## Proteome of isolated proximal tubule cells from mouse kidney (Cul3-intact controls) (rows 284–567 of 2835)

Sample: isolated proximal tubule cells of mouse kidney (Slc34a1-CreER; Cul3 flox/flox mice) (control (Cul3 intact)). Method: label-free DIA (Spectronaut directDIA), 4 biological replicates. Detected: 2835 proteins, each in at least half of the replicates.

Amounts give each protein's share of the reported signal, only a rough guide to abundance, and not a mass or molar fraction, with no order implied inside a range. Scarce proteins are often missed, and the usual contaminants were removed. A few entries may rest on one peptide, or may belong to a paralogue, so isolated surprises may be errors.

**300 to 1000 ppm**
Aadat; Abhd14b; Acad11; Acadsb; Ace; Aco1; Acp6; Acsl1; Acsm5; Actg1; Actr3; Acy3; Adhfe1; Ak2.
Akr1c14; Aldh3a2; Aldh8a1; Amt; Anxa6; Anxa7; Ap2m1; Ap2s1; Apmap; Apoo; Apool; Arpc4; Asl; Atp1a4.
Atp2a2; Atp5mk; Atp6v0a4; Atp6v0d1; Atp6v1b2; Atp6v1f; Atp6v1g1; Atp6v1h; Bcat2; Bdh1; Bpnt1; C1qbp; C3; Ca14.
Ca2; Ca5b; Calb1; Cbr1; Cct5; Ces2c; Chchd3; Clpx; Clta; Cltb; Clybl; Col4a1; Col4a3; Col4a4.
Coq9; Crat; Cryz; Ctsd; Cyp2j5; Dbi; Dbt; Ddost; Dglucy; Dhrs1; Dmgdh; Dmtn; Dpep1; Dpp4.
Ech1; Echdc2; Enpp3; ENSMUSG00000116563; Erlin2; Esd; Ezr; Fabp3; Fam210a; Fech; Fmo1; Fxyd2; Gk; Gldc.
Gm10639; Gm2a; Gnaq; Grn; Grpel1; Gsr; Gstk1; Gstm1; Gstt2; Gstz1; H1-1; H2ac4/H2ac6/H2ac7/…; H2az1/H2az2; Hacl1.
Hao2; Hint1; Hk1; Hnrnpa1; Hnrnpa2b1; Hnrnpm; Hnrnpu; Hsd17b4; Hsd17b8; Hsd3b5; Hsdl2; Hsp90ab1; Hspa5; Hykk.
Idh1; Idh3b; Idh3g; Igkv8-28; Itga6; Itgb1; Itih2; Kyat3; Lamb1; Lamb2; Lap3; Ldha; Lrpap1; Lrpprc.
Lsm3; Lypla1; Mccc2; Mep1b; Mettl7a2; Micos10; Micos13; Mif; Mpc2; Mrpl18; Mrpl4; Mrpl47; Mrps16; Msn.
Msra; Mtch2; Myo6; Napsa; Nat8f1; Naxe; Ncl; Ndrg1; Ndufa1; Ndufa11; Ndufa3; Ndufa7; Ndufb6; Ndufb7.
Ndufb8; Ndufs2; Ndufs3; Ndufv2; Ndufv3; Nid1; Nipsnap1; Nme1; Nubpl; Nudt19; P4hb; Pah; Pccb; Pdha1.
Pebp1; Pgam1; Pgk1; Pipox; Pitrm1; Pkm; Pm20d1; Por; Ppa2; Ppia; Ppif; Prom1; Psap; Qdpr.
Rab1a; Rac1; Rdh16; Retn; Rpl10; Rpl13; Rpl13a; Rpl14; Rpl18; Rpl21; Rpl24; Rpl27; Rpl27a; Rpl28.
Rpl3; Rpl35; Rpl35a; Rpl38; Rpl6; Rpl7; Rpl7a; Rps11; Rps13; Rps16; Rps18; Rps3; Rps3a; Rps6.
Samm50; Slc22a2; Slc22a8; Slc25a1; Slc25a11; Slc3a1; Slc4a4; Slc6a19; Sord; Sptan1; Sqor; Srsf3; Srsf7; Sult1d1.
Tamm41; Tkfc; Tpm2; Tpm3; Treh; Tuba1b; Txn; Ugt3a2; Vapa; Vdac3; Vil1; Vwa8; Wdr33; Xylb.
Ywhag; Ywhaz.

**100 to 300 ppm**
Abcb8; Acaa1a; Acad9; Acsl5; Ahcy; Apoh; Atad3a; Ca4; Cct3; Coa3; Cym; Cyp4a14; Dnajc11; Epb41l3; Folr1; Fxn; Ganab; Gls; Glyctk; Gnb1; Gpd1; Gpx4; Gstp1; Hagh; Kmo; Lactb; Lama5; Lamp1; Lmna.
Lonp1; Mpst; Mrpl11; Mrps34; Nat8f3; Pdk2; Pfn1; Ppib; Prdx6; Prpf39; Rab9a; Rpl30; Rps8; Tpp1; Vps13d.